## C3AR1 C3a anaphylatoxin chemotactic receptor, Homo sapiens [Q16581]

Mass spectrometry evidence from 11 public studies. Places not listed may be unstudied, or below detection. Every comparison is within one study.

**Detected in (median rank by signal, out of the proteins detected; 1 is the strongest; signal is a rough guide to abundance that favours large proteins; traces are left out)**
- urine  rank 670 of 1900 (2 studies, 660 to 690)
- intermediate monocytes  rank 1700 of 4100 (1 study)
- iPSC-derived macrophages  rank 3100 of 9100 (1 study)
- microglia  rank 2900 of 7200 (1 study)
- monocyte-derived macrophages  rank 2500 of 5000 (2 studies, 2100 to 3000)
- iPSC-derived microglia  rank 2900 of 4500 (2 studies, 1400 to 4400)

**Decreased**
- large cell neuroendocrine carcinoma vs adenocarcinoma [early-stage non-small cell lung cancer tumours]: 1.3x (n=10)

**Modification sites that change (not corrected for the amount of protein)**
- S470 phosphorylation (Q16581): SCF (30 min) vs untreated [human skin-derived mast cells cultured from skin]: 1.9x higher (n=3)
- S470 phosphorylation (Q16581): SCF (30 min) vs untreated [human skin-derived mast cells cultured from foreskin tissue]: 1.9x higher (n=3)
- S475 phosphorylation (Q16581): SCF (8 min) vs untreated [human skin-derived mast cells cultured from skin]: quantified only in SCF 8 min (n=3)
- S475 phosphorylation (Q16581): SCF (8 min) vs untreated [human skin-derived mast cells cultured from foreskin tissue]: quantified only in SCF 8 min (n=3)